== Xylanase inhibitor (xiI) in Triticum aestivum [Q8H0K8] ==

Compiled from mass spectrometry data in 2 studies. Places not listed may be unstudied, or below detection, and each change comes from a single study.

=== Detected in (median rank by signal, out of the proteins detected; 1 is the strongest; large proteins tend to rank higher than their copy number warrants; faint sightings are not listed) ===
wheat flour [#160 of 1900 (1 study)]
sourdough (microbial community with Triticum aestivum) [#270 of 2500 (1 study)]
sourdough bread (microbial community with Triticum aestivum) [#230 of 1800 (1 study)]
yeast bread (Triticum aestivum with Saccharomyces cerevisiae) [#350 of 1400 (1 study)]

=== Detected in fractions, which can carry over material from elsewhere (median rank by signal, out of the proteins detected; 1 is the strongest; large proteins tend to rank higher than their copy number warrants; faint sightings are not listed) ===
grain flour, albumin/globulin extract [#110 of 430 (1 study)]